**Rxrb Retinoic acid receptor RXR-beta, Mus musculus [P28704]**

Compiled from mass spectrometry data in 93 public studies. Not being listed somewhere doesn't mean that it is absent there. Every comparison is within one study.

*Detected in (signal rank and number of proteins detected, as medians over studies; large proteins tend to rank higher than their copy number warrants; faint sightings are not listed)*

  Th2 cells | no. 1800 of 7200 (1 study)
  blood myeloid cells | no. 2400 of 6000 (1 study)
  naive CD4+ T cells | no. 2200 of 4500 (1 study)
  MIN6 cells | no. 3000 of 8300 (1 study)
  lung adenocarcinoma cells | no. 2500 of 5500 (1 study)
  B cells | no. 2800 of 6800 (2 studies, 1900 to 3700)
  forebrain excitatory neurons | no. 2400 of 4700 (1 study)
  E0771 cells | no. 2700 of 6000 (1 study)
  inhibitory forebrain neurons | no. 2200 of 3800 (1 study)
  embryonic fibroblasts | no. 3300 of 7700 (4 studies, 2800 to 5500)
  microglia | no. 3300 of 7000 (5 studies, 3000 to 4200)
  embryo head | no. 3400 of 7400 (1 study)
  spleen B cells | no. 3200 of 5900 (2 studies, 3100 to 3300)
  blood progenitor cells | no. 3900 of 8300 (1 study)
  retina | no. 3400 of 5900 (6 studies, 1000 to 5100)
  somites | no. 3800 of 7500 (1 study)
  anterior presomitic mesoderm | no. 3900 of 7500 (1 study)
  posterior presomitic mesoderm | no. 3900 of 7400 (1 study)
  immortalized macrophages | no. 3200 of 4900 (1 study)
  embryonic stem cells | no. 3600 of 6400 (7 studies, 2900 to 5200)
  immortalized bone marrow-derived macrophages | no. 3600 of 6300 (1 study)
  NIH-3T3 cells | no. 3900 of 6800 (2 studies, 3800 to 4000)
  marginal zone B cells | no. 3400 of 4900 (1 study)
  splenic marginal zone B cells | no. 3400 of 4900 (1 study)
  activated B cells | no. 4300 of 7800 (2 studies, 3500 to 5000)
  IMG microglial cells | no. 4400 of 8100 (1 study)
  spinal cord macrophages | no. 4500 of 8400 (1 study)
  hepatoma cells | no. 4600 of 8600 (1 study)
  thymus | no. 4400 of 7900 (2 studies, 3900 to 4900)
  bone marrow-derived macrophages | no. 4200 of 7000 (2 studies, 3000 to 5500)
  MutuDC cells | no. 4200 of 6400 (1 study)
  hippocampus | no. 4400 of 6800 (1 study)
  lymph node T cells | no. 4400 of 7000 (1 study)
  ML-1 cells | no. 4400 of 7000 (1 study)
  splenic red pulp macrophages | no. 4300 of 6400 (1 study)
  cortex | no. 4300 of 6700 (1 study)
  cytotoxic T cells | no. 4400 of 6800 (2 studies, 4200 to 4600)
  J774A.1 cells | no. 4100 of 5900 (1 study)
  spermatogonia | no. 4600 of 7300 (1 study)
  CD8+ T cells | no. 4400 of 6800 (7 studies, 3800 to 5500)
  RAW264.7 cells | no. 4200 of 6200 (1 study)
  lung | no. 5500 of 9700 (1 study)
  glomeruli | no. 5500 of 9700 (1 study)
  testis | no. 5400 of 8900 (2 studies, 3700 to 7200)
  CD4+ T cells | no. 4900 of 7200 (4 studies, 4000 to 5100)
  T cells | no. 5000 of 7400 (1 study)
  C2C12 cells | no. 5000 of 7200 (1 study)
  brain | no. 5800 of 9700 (2 studies, 5700 to 6000)
  fibroblasts | no. 5400 of 7900 (1 study)
  brown adipose tissue | no. 5500 of 7900 (1 study)
  ovary | no. 5500 of 7900 (1 study)
  striatum | no. 5900 of 8800 (1 study)
  kidney glomerulus | no. 5900 of 8800 (1 study)
  spleen | no. 5700 of 8100 (3 studies, 4200 to 5800)
  subcutaneous adipose tissue | no. 6000 of 8700 (1 study)

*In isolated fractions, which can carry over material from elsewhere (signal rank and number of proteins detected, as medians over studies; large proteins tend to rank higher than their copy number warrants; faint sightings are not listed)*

  RAW264.7 cells, phagosomes | no. 820 of 2800 (1 study)
  embryonic stem cells, chromatin | no. 2100 of 7900 (1 study)

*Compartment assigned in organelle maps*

  nuclear chromatin | E14TG2a cells
  chromatin | E14TG2a cells

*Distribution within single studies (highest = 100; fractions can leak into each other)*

  microglia 100, BV-2 cells 16, cultured microglia 10
  fractions of neural stem cells: nucleus 100, whole 51, cytosol 35

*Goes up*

  day 3 vs day 0 of reprogramming, CYLD-deficient, in mouse embryonic fibroblasts and early iPSC colonies during reprogramming with Yamanaka factors: 1.9× (n=3)
  epiblast-like cells (48 h differentiation) vs naive embryonic stem cells, both wild type, in epiblast-like cells differentiated for 48 h from mouse J1 embryonic stem cells vs naive mouse J1 embryonic stem cells cultured in 2i/LIF: 2.4× (n=3)

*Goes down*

  midostaurin (100 nM, 24 h) vs untreated, in subcellular fractions of mouse Ba/F3 cells expressing FLT3-ITD in the juxtamembrane domain: 1.7× (n=3)
  Lrrc58 siRNA B vs scramble siRNA, in primary hepatocytes isolated from mouse liver, cultured: 1.3× (n=5)
  Pam3CSK4 priming then transfected Kdo2-lipid A vs untreated, in immortalized bone-marrow-derived macrophages from mice: quantified only in Untreated (n=3)
  IL-4 vs untreated, in cultured primary mouse mast cells: 2.3× (n=4)
  IL-4 and IL-33 vs untreated, in cultured primary mouse mast cells: 2.2× (n=4)
  IgE, IL-4 and IL-33 vs untreated, in cultured primary mouse mast cells: 3.4× (n=4)
  Cln3Δex7/8 homozygous vs control, at 12 months of age, in acutely isolated (CD11b MACS) microglia from mice: 1.6× (n=4)
  IFN-γ activation vs resting, in phagosomes isolated from RAW264.7 mouse macrophages: 2.7× (n=3)

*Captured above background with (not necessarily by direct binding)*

  10 µM sterculic acid vs vehicle, no LPS, in streptavidin pull-downs of biotin-tetrazine clicked proteins from mouse DC2.4 dendritic cells: 2.1× (n=3)
  10 µM sterculic acid vs vehicle, both after 100 ng/mL LPS for 24 h, in streptavidin pull-downs of biotin-tetrazine clicked proteins from mouse DC2.4 dendritic cells: 2.4× (n=3)
  anti-ESRRB IP vs control antibody IP, asynchronous cells, in control-antibody and anti-ESRRB chromatin immunoprecipitates from crosslinked mouse E14 embryonic stem cells: quantified only in Asyn ESRRB IP (n=3)
  PROX1 pull-down vs control IgG, in anti-PROX1 and control IgG chromatin pull-downs from crosslinked nuclear extracts of liver of adult C57BL/6N mice: quantified only in PROX1 (n=4)

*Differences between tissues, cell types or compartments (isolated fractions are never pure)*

  nucleus vs whole cell input, in mouse neural stem cells: 2× higher (n=4)
  nucleus vs cytosol, in mouse neural stem cells: 2.8× higher (n=4)

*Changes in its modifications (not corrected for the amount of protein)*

  Y207 phosphotyrosine (P28704): Fgfr2 lacking exon 18 vs full-length Fgfr2, in mouse NMuMG mammary epithelial cells stably expressing the indicated construct: 1.8× lower (n=3)